1-Methylguanosine

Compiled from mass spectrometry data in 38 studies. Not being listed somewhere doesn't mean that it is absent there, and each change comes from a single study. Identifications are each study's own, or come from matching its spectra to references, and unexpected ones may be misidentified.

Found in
blood serum (Homo sapiens)  6 studies
blood plasma (Homo sapiens)  4 studies
urine (Homo sapiens)  4 studies
blood serum (Mus musculus)  4 studies
cecal contents (Mus musculus)  3 studies
blood plasma (Mus musculus)  2 studies
feces (Mus musculus)  2 studies
head (Drosophila melanogaster)  1 study
cultured cells (Eggerthella lenta)  1 study
cultured cells (Fusobacterium nucleatum)  1 study
liver (Homo sapiens)  1 study
feces (Homo sapiens)  1 study
thyroid (Homo sapiens)  1 study
A549 cells (Homo sapiens)  1 study
vitreous humor (Homo sapiens)  1 study
lung (Mus musculus)  1 study
brain (Mus musculus)  1 study
cecum (Mus musculus with Escherichia coli)  1 study
cecum (Mus musculus)  1 study
cecal contents (Mus musculus with Eggerthella lenta)  1 study
large intestine contents (Mus musculus)  1 study
large intestine contents (Mus musculus with Eggerthella lenta)  1 study
small intestine contents (Mus musculus)  1 study
small intestine contents (Mus musculus with Eggerthella lenta)  1 study
CD4+ T cells (Mus musculus)  1 study
portal vein plasma (Mus musculus)  1 study
leaf (Oryza sativa)  1 study
fruit (Phoenix dactylifera)  1 study
cultured cells (Porphyromonas gingivalis)  1 study
blood plasma (Rattus norvegicus)  1 study
kidney (Rattus norvegicus)  1 study
colon (Rattus norvegicus)  1 study
spleen (Rattus norvegicus)  1 study
ovary (Rattus norvegicus)  1 study
small intestine (Rattus norvegicus)  1 study
cultured cells (Thermococcus kodakarensis)  1 study
cultured cells (Thermococcus sp. AM4)  1 study
whole tadpole (Xenopus tropicalis)  1 study
small intestine lumen (microbial community with Homo sapiens)  1 study
stool (microbial community with Homo sapiens)  1 study
feces (microbial community with Homo sapiens)  1 study

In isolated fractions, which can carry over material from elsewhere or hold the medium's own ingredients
cultured cells, mRNA-enriched RNA (Thermococcus sp. AM4)  1 study
cultured cells, culture medium (Veillonella parvula)  1 study

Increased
48 h vs 6 h of growth in BHI-R medium, in anaerobic liquid cultures of Eggerthella lenta (cells and medium): 2.3-fold (n=3)
48 h vs 6 h of growth in CHG-R medium, in anaerobic liquid cultures of Eggerthella lenta (cells and medium): 2-fold (n=3)
48 h vs 6 h of growth in Gifu-R medium, in anaerobic liquid cultures of Eggerthella lenta (cells and medium): 2.4-fold (n=3)
48 h vs 6 h of growth in Mega-R medium, in anaerobic liquid cultures of Eggerthella lenta (cells and medium): 3-fold (n=3)
48 h vs 6 h of growth in Gifu medium, in anaerobic liquid cultures of Fusobacterium nucleatum (cells and medium): 1.6-fold (n=3)

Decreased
Th17 conditions vs no added cytokines, wild type, in in vitro differentiated CD4+ T cells from wild-type C57BL/6 mice: 2.5-fold (n=3)
Altered Schaedler flora colonization vs germ-free, in feces of adult male C57BL/6 mice: 12-fold (n=6)
specific pathogen free microbiota vs germ-free, in feces of adult male C57BL/6 mice: 21-fold (n=6)
ozone vs air, both on control water, in lung tissue of adult male C57BL/6J mice: 2.7-fold (n=8)